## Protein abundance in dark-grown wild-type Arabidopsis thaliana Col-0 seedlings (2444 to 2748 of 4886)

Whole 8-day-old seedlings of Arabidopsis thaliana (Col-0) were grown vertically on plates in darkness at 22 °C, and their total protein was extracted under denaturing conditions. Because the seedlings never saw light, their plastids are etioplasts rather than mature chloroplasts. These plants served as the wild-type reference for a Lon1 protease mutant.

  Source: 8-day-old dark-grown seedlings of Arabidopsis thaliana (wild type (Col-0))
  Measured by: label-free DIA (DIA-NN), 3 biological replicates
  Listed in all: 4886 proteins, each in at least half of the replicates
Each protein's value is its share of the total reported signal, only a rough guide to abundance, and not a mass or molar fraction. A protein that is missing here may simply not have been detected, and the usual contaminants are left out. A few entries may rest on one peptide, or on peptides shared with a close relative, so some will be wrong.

Rank	Gene	Description	Abundance (ppm)
2444	DLD	D-lactate dehydrogenase [cytochrome], mitochondrial	47
2445	TED6	Protein TRACHEARY ELEMENT DIFFERENTIATION-RELATED 6	46
2446	DER2.2	Derlin-2.2	46
2447	At3g45770	Enoyl-[acyl-carrier-protein] reductase, mitochondrial	46
2448	TOL9	TOM1-like protein 9	46
2449	OEP21A/OEP21B	Outer envelope pore protein 21A, chloroplastic	46
2450	PER38/PER37/PER34/…	Peroxidase 38	46
2451	HISN2	Histidine biosynthesis bifunctional protein hisIE, chloroplastic	46
2452	KEU	SNARE-interacting protein KEULE	46
2453	CLSC5	Probable methyltransferase At1g29790	46
2454	CURT1D	Protein CURVATURE THYLAKOID 1D, chloroplastic	46
2455	PAT24	Protein S-acyltransferase 24	46
2456	GPP1/GPP2	(DL)-glycerol-3-phosphatase 1, mitochondrial	46
2457	NRPB3	DNA-directed RNA polymerases II, IV and V subunit 3	46
2458	At1g09160/At1g47380	Probable protein phosphatase 2C 5	46
2459	PLSP1	Chloroplast processing peptidase	46
2460	TGD3	Protein TRIGALACTOSYLDIACYLGLYCEROL 3, chloroplastic	46
2461	GASA2	Gibberellin-regulated protein 2	46
2462	MNS2/MNS1	Mannosyl-oligosaccharide 1,2-alpha-mannosidase MNS2	46
2463	BASS2	Sodium/pyruvate cotransporter BASS2, chloroplastic	46
2464	SCPL8	Serine carboxypeptidase-like 8	46
2465	REIL1	Cytoplasmic 60S subunit biogenesis factor REI1 homolog 1	46
2466	PNSB1	Photosynthetic NDH subunit of subcomplex B 1, chloroplastic	46
2467	ECT3/ECT1/ECT2	YTH domain-containing protein ECT3	46
2468	ISU1/ISU2	Iron-sulfur cluster assembly protein 1	46
2469	RDM16	Protein RDM16	46
2470	OM64	Outer envelope protein 64, mitochondrial	46
2471	At1g28670/At1g28660	GDSL esterase/lipase At1g28670	46
2472	SRF7	Protein STRUBBELIG-RECEPTOR FAMILY 7	46
2473	RH30/RH20	DEAD-box ATP-dependent RNA helicase 30	46
2474	RH7	DEAD-box ATP-dependent RNA helicase 7	46
2475	AHL22/AHL24	AT-hook motif nuclear-localized protein 22	45
2476	CYP37	Peptidyl-prolyl cis-trans isomerase CYP37, chloroplastic	45
2477	FTSHI2	Probable inactive ATP-dependent zinc metalloprotease FTSHI 2, chloroplastic	45
2478	PCR8	Protein PLANT CADMIUM RESISTANCE 8	45
2479	TIC20-V	Protein TIC 20-v, chloroplastic	45
2480	MPK17/MPK16/MPK15/…	Mitogen-activated protein kinase 17	45
2481	At5g03610	GDSL esterase/lipase At5g03610	45
2482	LIP1	Small GTPase LIP1	45
2483	PSA2	Protein PHOTOSYSTEM I ASSEMBLY 2, chloroplastic	45
2484	GRXC3	Glutaredoxin-C3	45
2485	FKBP17-2	Peptidyl-prolyl cis-trans isomerase FKBP17-2, chloroplastic	45
2486	GID8	Protein GID8 homolog	45
2487	PUX7	Plant UBX domain-containing protein 7	45
2488	At1g29660	GDSL esterase/lipase At1g29660	45
2489	HAC1	Protein HIGH ARSENIC CONTENT 1, mitochondrial	45
2490	At4g31810	Small ribosomal subunit protein mS47	45
2491	PYG7	Tetratricopeptide repeat domain-containing protein PYG7, chloroplastic	45
2492	RAD52-1	DNA repair RAD52-like protein 1, mitochondrial	45
2493	At5g42100	Glucan endo-1,3-beta-glucosidase 10	45
2494	DXS	1-deoxy-D-xylulose-5-phosphate synthase, chloroplastic	45
2495	PUX1	Plant UBX domain-containing protein 1	45
2496	MES6/MES3/MES7	Putative methylesterase 6	45
2497	CRY2	Cryptochrome-2	45
2498	AK2/AK1	Aspartokinase 2, chloroplastic	45
2499	NUP98A	Nuclear pore complex protein NUP98A	45
2500	EXPA4/EXPA3/EXPA9	Expansin-A4	45
2501	DEGP1	Protease Do-like 1, chloroplastic	45
2502	PME41/PME7	Probable pectinesterase/pectinesterase inhibitor 41	45
2503	PRP40A	Pre-mRNA-processing protein 40A	45
2504	GAT1	Thioredoxin M3, chloroplastic	45
2505	COG3	Conserved oligomeric Golgi complex subunit 3	45
2506	CSN7	COP9 signalosome complex subunit 7	45
2507	TOL2	TOM1-like protein 2	44
2508	PANK2	Pantothenate kinase 2	44
2509	SPP3B	Probable sucrose-phosphatase 3b	44
2510	At3g23620	Ribosome production factor 2 homolog	44
2511	CAND7	Protein CANDIDATE G-PROTEIN COUPLED RECEPTOR 7	44
2512	VAMP713	Vesicle-associated membrane protein 713	44
2513	RH21	DEAD-box ATP-dependent RNA helicase 21	44
2514	CXE18	Probable carboxylesterase 18	44
2515	TOC120/TOC132	Translocase of chloroplast 120, chloroplastic	44
2516	SMD1A/SMD1B	Small nuclear ribonucleoprotein SmD1a	44
2517	LECRKS1	L-type lectin-domain containing receptor kinase S.1	44
2518	CRWN4	Protein CROWDED NUCLEI 4	44
2519	GOS12	Golgi SNAP receptor complex member 1-2	44
2520	PUX10	Plant UBX domain-containing protein 10	44
2521	FHY	Bifunctional riboflavin kinase/FMN phosphatase	44
2522	RTNLB13	Reticulon-like protein B13	44
2523	HCF244	Protein HIGH CHLOROPHYLL FLUORESCENCE PHENOTYPE 244, chloroplastic	44
2524	BGAL5/BGAL12/BGAL7/…	Beta-galactosidase 5	44
2525	SGR6	Protein SHOOT GRAVITROPISM 6	44
2526	GCD1	Small ribosomal subunit protein mS75	44
2527	VAR3	Zinc finger protein VAR3, chloroplastic	44
2528	PEX7	Peroxisome biogenesis protein 7	44
2529	GEK1	D-aminoacyl-tRNA deacylase	44
2530	CYTB5-B	Cytochrome b5 isoform B	44
2531	At2g38710	Uncharacterized protein At2g38710	44
2532	TPS17	Terpenoid synthase 17	43
2533	PHT1-4	Inorganic phosphate transporter 1-4	43
2534	QS	Quinolinate synthase, chloroplastic	43
2535	PLGG1	Plastidal glycolate/glycerate translocator 1, chloroplastic	43
2536	PDL2	Pterin-4-alpha-carbinolamine dehydratase 2, mitochondrial	43
2537	BOP1	Ribosome biogenesis protein BOP1 homolog	43
2538	APUM24	Pumilio homolog 24	43
2539	PAM68	Protein PAM68, chloroplastic	43
2540	PPD1	PsbP domain-containing protein 1, chloroplastic	43
2541	LIS	U4/U6 small nuclear ribonucleoprotein PRP4-like protein	43
2542	ISE2	DExH-box ATP-dependent RNA helicase DExH15 chloroplastic	43
2543	IREH1	Probable serine/threonine protein kinase IREH1	43
2544	NBR1	Protein NBR1 homolog	43
2545	PME48	Probable pectinesterase 48	43
2546	RAD23A/RAD23B	Probable ubiquitin receptor RAD23a	43
2547	DOT2	SART-1 family protein DOT2	43
2548	SAE2	SUMO-activating enzyme subunit 2	43
2549	CYCL1-1	Cyclin-L1-1	43
2550	CLPS3	Protein CLP1 homolog	43
2551	RAR1	Cysteine and histidine-rich domain-containing protein RAR1	43
2552	NPGR2	Protein NPGR2	43
2553	GPX5	Probable glutathione peroxidase 5	43
2554	HEN2	DExH-box ATP-dependent RNA helicase DExH10	43
2555	SMC4	Structural maintenance of chromosomes protein 4	43
2556	RPA2A	Replication protein A 32 kDa subunit A	43
2557	HAG3	Elongator complex protein 3	43
2558	AAE13	Malonate--CoA ligase	42
2559	SEC10a/SEC10b	Exocyst complex component SEC10a	42
2560	MTX1	Mitochondrial outer membrane import complex protein METAXIN	42
2561	NIFU5/NIFU4	NifU-like protein 5, mitochondrial	42
2562	GGT1	Glutathione hydrolase 1	42
2563	PUR3	Phosphoribosylglycinamide formyltransferase, chloroplastic	42
2564	TRN2	Protein TORNADO 2	42
2565	At2g18630	UPF0496 protein At2g18630	42
2566	ILL2	IAA-amino acid hydrolase ILR1-like 2	42
2567	CASP	Protein CASP	42
2568	BCAT2	Branched-chain-amino-acid aminotransferase 2, chloroplastic	42
2569	STA1	Protein STABILIZED1	42
2570	DER2.1	Derlin-2.1	42
2571	PDC1/PDC2	Pyruvate decarboxylase 1	42
2572	RFC2	Replication factor C subunit 2	42
2573	At5g12190	Splicing factor 3B subunit 6-like protein	42
2574	MAP70.1/MAP70.4	Microtubule-associated protein 70-1	42
2575	RAP74	Transcription initiation factor IIF subunit alpha	42
2576	RPL3B	Large ribosomal subunit protein uL3m	42
2577	CYP86A2/CYP86A8	Cytochrome P450 86A2	42
2578	TIM8	Mitochondrial import inner membrane translocase subunit TIM8	42
2579	ML1/ML4	Protein MEI2-like 1	42
2580	RECA	DNA repair protein recA homolog 1, chloroplastic	42
2581	At5g64500	Probable sphingolipid transporter spinster homolog 2	42
2582	At2g04570	GDSL esterase/lipase At2g04570	42
2583	NDT2	Nicotinamide adenine dinucleotide transporter 2, mitochondrial	42
2584	ALDH3I1	Aldehyde dehydrogenase family 3 member I1, chloroplastic	41
2585	MIRO2	Mitochondrial Rho GTPase 2	41
2586	UGLYAH	(S)-ureidoglycine aminohydrolase	41
2587	FKBP19	Peptidyl-prolyl cis-trans isomerase FKBP19, chloroplastic	41
2588	CYP71B34/CYP71B26	Cytochrome P450 71B34	41
2589	NAT6/NAT5	Nucleobase-ascorbate transporter 6	41
2590	At1g23960	UPF0725 protein At1g23960	41
2591	AN	C-terminal binding protein AN	41
2592	CYP40	Peptidyl-prolyl cis-trans isomerase CYP40	41
2593	B''EPSILON/B''DELTA/B''ALPHA	Probable serine/threonine protein phosphatase 2A regulatory subunit B''epsilon	41
2594	GSTU16	Glutathione S-transferase U16	41
2595	GAUT7	Probable galacturonosyltransferase 7	41
2596	CRTISO	Prolycopene isomerase, chloroplastic	41
2597	At2g30170	Probable protein phosphatase 2C 26	41
2598	PAP29	Probable inactive purple acid phosphatase 29	41
2599	CB5LP	Cytochrome B5-like protein	41
2600	UBA2A	UBP1-associated protein 2A	41
2601	STY13	Serine/threonine-protein kinase STY13	41
2602	GT-2/DF1	Trihelix transcription factor GT-2	41
2603	PAO	Pheophorbide a oxygenase, chloroplastic	41
2604	BIO2	Biotin synthase, mitochondrial	41
2605	At5g40670	Cystinosin homolog	41
2606	AMC1	Metacaspase-1	41
2607	ALPHAC-AD/ALPHA-ADR	AP-2 complex subunit alpha-2	41
2608	MSL10	Mechanosensitive ion channel protein 10	41
2609	CYB	Transmembrane emp24 domain-containing protein p24delta4	41
2610	DELTA-ADR	AP-3 complex subunit delta	41
2611	CYP97A3	Protein LUTEIN DEFICIENT 5, chloroplastic	41
2612	NPSN12/NPSN13	Novel plant SNARE 12	41
2613	OXA1	Mitochondrial inner membrane protein OXA1	41
2614	At4g01037	Protein WHAT'S THIS FACTOR 1 homolog, chloroplastic	41
2615	FKBP13	Peptidyl-prolyl cis-trans isomerase FKBP13, chloroplastic	41
2616	BGLU40	Beta-glucosidase 40	41
2617	At3g05500	REF/SRPP-like protein At3g05500	41
2618	OFUT1	O-fucosyltransferase 1	41
2619	TTL	Uric acid degradation bifunctional protein TTL	41
2620	KPHMT2	3-methyl-2-oxobutanoate hydroxymethyltransferase 2, mitochondrial	41
2621	At4g23590	Probable aminotransferase TAT4	41
2622	GTL1	Trihelix transcription factor GTL1	41
2623	AP17	AP-2 complex subunit sigma	41
2624	ACL5	Thermospermine synthase ACAULIS5	41
2625	CYP28	Peptidyl-prolyl cis-trans isomerase CYP28, chloroplastic	41
2626	MAG5	Protein transport protein SEC16A homolog	40
2627	CSU1	E3 ubiquitin-protein ligase CSU1	40
2628	ARD4	Acireductone dioxygenase 4	40
2629	UDP-GALT1	UDP-galactose transporter 1	40
2630	XBAT35	Putative E3 ubiquitin-protein ligase XBAT35	40
2631	ND2	NADH-ubiquinone oxidoreductase chain 2	40
2632	C50	Chaperone protein dnaJ 50	40
2633	ABCA12	ABC transporter A family member 12	40
2634	ALDH22A1	Aldehyde dehydrogenase 22A1	40
2635	MCM3	DNA replication licensing factor MCM3	40
2636	At5g58410	E3 ubiquitin-protein ligase listerin	40
2637	ALG9	Alpha-1,2-mannosyltransferase ALG9	40
2638	JMJ30	Lysine-specific demethylase JMJ30	40
2639	SCPL50	Serine carboxypeptidase-like 50	40
2640	RPS16-2	Small ribosomal subunit protein bS16m/bS16c	40
2641	PME34	Probable pectinesterase/pectinesterase inhibitor 34	40
2642	FGT1	Protein FORGETTER 1	40
2643	PER47	Peroxidase 47	40
2644	At3g07570	Cytochrome b561 and DOMON domain-containing protein At3g07570	40
2645	PER62	Peroxidase 62	40
2646	CHL	Chloroplastic lipocalin	40
2647	CIPK3/CIPK26/ATC401	CBL-interacting serine/threonine-protein kinase 3	40
2648	At4g24160	1-acylglycerol-3-phosphate O-acyltransferase	40
2649	AHL4/AHL3	AT-hook motif nuclear-localized protein 4	40
2650	GRDP1	Glycine-rich domain-containing protein 1	40
2651	At5g18200	ADP-glucose phosphorylase	40
2652	TTG1	Protein TRANSPARENT TESTA GLABRA 1	40
2653	SMC3	Structural maintenance of chromosomes protein 3	40
2654	MSL1	Mechanosensitive ion channel protein 1, mitochondrial	40
2655	MANP	Putative mannan endo-1,4-beta-mannosidase P	40
2656	SYP122	Syntaxin-122	40
2657	XPT	Xylulose 5-phosphate/phosphate translocator, chloroplastic	40
2658	TBL37	Protein trichome birefringence-like 37	40
2659	LACS1	Long chain acyl-CoA synthetase 1	39
2660	LTP6	Non-specific lipid-transfer protein 6	39
2661	FKBP16-4	Peptidyl-prolyl cis-trans isomerase FKBP16-4, chloroplastic	39
2662	ATHX	Thioredoxin X, chloroplastic	39
2663	CuAOgamma1	Amine oxidase [copper-containing] gamma 1	39
2664	KLCR2	Protein KINESIN LIGHT CHAIN-RELATED 2	39
2665	RIN4	RPM1-interacting protein 4	39
2666	NPSN11/NPSN13	Novel plant SNARE 11	39
2667	At5g66720	Probable protein phosphatase 2C 80	39
2668	At2g38480	CASP-like protein 4B1	39
2669	TOL5	TOM1-like protein 5	39
2670	At3g47300	SelT-like protein	39
2671	At5g04060	Probable methyltransferase PMT7	39
2672	At4g26220	Probable caffeoyl-CoA O-methyltransferase At4g26220	39
2673	CPSF100	Cleavage and polyadenylation specificity factor subunit 2	39
2674	XEG113	Arabinosyltransferase XEG113	39
2675	DCR	BAHD acyltransferase DCR	39
2676	At4g24930	Thylakoid lumenal 17.9 kDa protein, chloroplastic	39
2677	NUP50B	Nuclear pore complex protein NUP50B	39
2678	At3g46100	Histidine--tRNA ligase, chloroplastic/mitochondrial	39
2679	PVA22	Vesicle-associated protein 2-2	39
2680	HRD3A	ERAD-associated E3 ubiquitin-protein ligase component HRD3A	39
2681	APC1/APC2/APC3	Anaphase-promoting complex subunit 1	39
2682	NUDT19	Nudix hydrolase 19, chloroplastic	39
2683	CPSF73-I	Cleavage and polyadenylation specificity factor subunit 3-I	39
2684	At2g03980	GDSL esterase/lipase At2g03980	39
2685	IDN2	Protein INVOLVED IN DE NOVO 2	39
2686	TIM17-2	Mitochondrial import inner membrane translocase subunit TIM17-2	39
2687	NDC1	Alternative NAD(P)H-ubiquinone oxidoreductase C1, chloroplastic/mitochondrial	39
2688	EMB506	Ankyrin repeat domain-containing protein EMB506, chloroplastic	39
2689	HOL3	Probable thiol methyltransferase 2	39
2690	CKL1/CKL11/CKL4/…	Casein kinase 1-like protein 1	39
2691	CXE7	Probable carboxylesterase 7	39
2692	PDLP5	Plasmodesmata-located protein 5	39
2693	CYP71	Peptidyl-prolyl cis-trans isomerase CYP71	39
2694	MUR3	Xyloglucan galactosyltransferase MUR3	39
2695	VPS45	Vacuolar protein sorting-associated protein 45 homolog	39
2696	URT1	UTP:RNA uridylyltransferase 1	39
2697	EMB1417	Pentatricopeptide repeat-containing protein At4g21190	39
2698	FKBP20-2	Peptidyl-prolyl cis-trans isomerase FKBP20-2, chloroplastic	38
2699	EMB2750	Pentatricopeptide repeat-containing protein At3g06430, chloroplastic	38
2700	URH2	Probable uridine nucleosidase 2	38
2701	ADT1/ADT6/ADT2/…	Arogenate dehydratase/prephenate dehydratase 1, chloroplastic	38
2702	SYP32	Syntaxin-32	38
2703	ISPF	2-C-methyl-D-erythritol 2,4-cyclodiphosphate synthase, chloroplastic	38
2704	GPA1	Guanine nucleotide-binding protein alpha-1 subunit	38
2705	CTL1	Chitinase-like protein 1	38
2706	MEX1	Maltose excess protein 1, chloroplastic	38
2707	HHT1/FACT	Omega-hydroxypalmitate O-feruloyl transferase	38
2708	EMB1796	Pentatricopeptide repeat-containing protein At3g49240, mitochondrial	38
2709	At3g02650	Small ribosomal subunit protein mS80 (rPPR6)	38
2710	LARP6A	La-related protein 6A	38
2711	PRP2	Proline-rich protein 2	38
2712	FCLY	Farnesylcysteine lyase	38
2713	DMP2	Protein DMP2	38
2714	VPS41	Vacuolar protein sorting-associated protein 41 homolog	38
2715	WEB1	Protein WEAK CHLOROPLAST MOVEMENT UNDER BLUE LIGHT 1	38
2716	VDE1	Violaxanthin de-epoxidase, chloroplastic	38
2717	CS26	S-sulfo-L-cysteine synthase (O-acetyl-L-serine-dependent), chloroplastic	38
2718	TET7	Tetraspanin-7	38
2719	ZFWD2	Zinc finger CCCH domain-containing protein 63	38
2720	ndhU	NAD(P)H-quinone oxidoreductase subunit U, chloroplastic	38
2721	PRR1	Pinoresinol reductase 1	38
2722	PAH2	Phosphatidate phosphatase PAH2	38
2723	PVA41	Vesicle-associated protein 4-1	38
2724	APY2/APY1	Apyrase 2	38
2725	KIN14B/KIN14A	Kinesin-like protein KIN-14B	38
2726	LARP6B	La-related protein 6B	38
2727	PVA43/PVA42	Vesicle-associated protein 4-3	38
2728	TPK1	Thiamine pyrophosphokinase 1	38
2729	CID11/CID12/CID10	Polyadenylate-binding protein-interacting protein 11	37
2730	PMD1	Peroxisomal and mitochondrial division factor 1	37
2731	CYP22	Peptidyl-prolyl cis-trans isomerase CYP22	37
2732	AVT6A	Amino acid transporter AVT6A	37
2733	ILR1	IAA-amino acid hydrolase ILR1	37
2734	GFT1	GDP-fucose transporter 1	37
2735	JAL20/JAL11/JAL42	Jacalin-related lectin 20	37
2736	RHIP1	RGS1-HXK1-interacting protein 1	37
2737	CAR11	Protein C2-DOMAIN ABA-RELATED 11	37
2738	At3g09470	UNC93-like protein 3	37
2739	PSY1	Phytoene synthase 1, chloroplastic	37
2740	CAN2	Staphylococcal-like nuclease CAN2	37
2741	LIG1	DNA ligase 1	37
2742	DGK3	Diacylglycerol kinase 3	37
2743	WAV2	Alpha/beta hydrolase domain-containing protein WAV2	37
2744	NUDT16	Nudix hydrolase 16, mitochondrial	37
2745	LTP3	Non-specific lipid-transfer protein 3	37
2746	LSF1	Phosphoglucan phosphatase LSF1, chloroplastic	37
2747	FTSH3/FTSH10	ATP-dependent zinc metalloprotease FTSH 3, mitochondrial	37
2748	SCPL24	Serine carboxypeptidase 24	37